== SEPHS1 – Selenide, water dikinase 1 in Sus scrofa ==

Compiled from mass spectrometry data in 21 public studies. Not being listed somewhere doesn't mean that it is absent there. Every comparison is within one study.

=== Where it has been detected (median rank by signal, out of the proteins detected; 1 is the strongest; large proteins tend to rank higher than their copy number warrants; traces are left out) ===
longissimus dorsi muscle [rank 1200 of 5100 (1 study)]
endometrium [rank 1300 of 5100 (1 study)]
lung [rank 1300 of 4200 (2 studies, 970 to 1500)]
heart [rank 960 of 2400 (1 study)]
liver [rank 1500 of 5600 (1 study)]
airway leukocytes [rank 1100 of 2400 (1 study)]
pancreatic ductal organoids [rank 2000 of 8300 (1 study)]
lung [rank 1300 of 2800 (2 studies, 520 to 2000)]
lung lower lobe [rank 1400 of 3200 (1 study)]
skeletal muscle [rank 1400 of 3000 (1 study)]
lung upper lobe [rank 1400 of 2900 (1 study)]
left atrium [rank 1900 of 5200 (1 study)]
fermented sausage (Sus scrofa with Lactococcus lactis) [rank 1200 of 1900 (1 study)]
peripheral blood mononuclear cells [rank 1500 of 2800 (1 study)]
pancreas [rank 2300 of 6500 (2 studies, 1600 to 2900)]
sperm [rank 1200 of 1700 (1 study)]
right atrium [rank 2000 of 5200 (1 study)]
right ventricle [rank 2100 of 5000 (1 study)]
left ventricle [rank 2100 of 5000 (1 study)]
kidney [rank 1900 of 3300 (1 study)]
pituitary gland [rank 3200 of 6400 (1 study)]
anterior pituitary cells [rank 3200 of 6400 (1 study)]
cerebral cortex [rank 2800 of 4600 (1 study)]